PAEP (Beta-lactoglobulin-1A/1C), Sus scrofa

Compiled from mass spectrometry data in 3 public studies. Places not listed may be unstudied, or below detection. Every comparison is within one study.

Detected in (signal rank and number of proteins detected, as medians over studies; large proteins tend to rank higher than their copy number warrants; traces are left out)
blood plasma  rank 330 of 1000 (1 study)
longissimus dorsi muscle  rank 1300 of 5100 (1 study)

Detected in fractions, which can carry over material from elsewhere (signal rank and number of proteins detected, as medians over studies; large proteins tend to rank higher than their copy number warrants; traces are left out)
milk, extracellular vesicles  rank 43 of 280 (1 study)

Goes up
6 months vs 0 months old, large-body Lijiang pigs, in longissimus dorsi muscle of large-body Lijiang pigs: 3.7× (n=3)

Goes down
6 months vs 0 months old, small-body Lijiang pigs, in longissimus dorsi muscle of small-body Lijiang pigs: 4.8× (n=3)